## PARK7 protein deglycase in Equus caballus

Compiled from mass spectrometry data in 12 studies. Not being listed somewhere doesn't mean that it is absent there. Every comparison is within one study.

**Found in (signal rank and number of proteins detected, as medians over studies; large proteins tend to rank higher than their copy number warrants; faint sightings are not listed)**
endometrium; #49 of 2000 (1 study)
right ventricle; #96 of 4600 (1 study)
left ventricle; #94 of 3600 (2 studies, 89 to 99)
right atrium; #98 of 3900 (2 studies, 96 to 100)
left atrium; #110 of 3100 (3 studies, 90 to 160)
articular cartilage; #120 of 3000 (1 study)
superficial digital flexor tendon; #160 of 4600 (1 study)
common digital extensor tendon; #160 of 3800 (1 study)
deep digital flexor tendon; #200 of 3900 (1 study)
dental pulp; #94 of 880 (1 study)
myofibroblasts; #260 of 3200 (1 study)
sperm; #120 of 200 (1 study)
seminal plasma; #230 of 550 (1 study)
yolk sac fluid; #360 of 660 (1 study)
synovial fluid; #380 of 670 (1 study)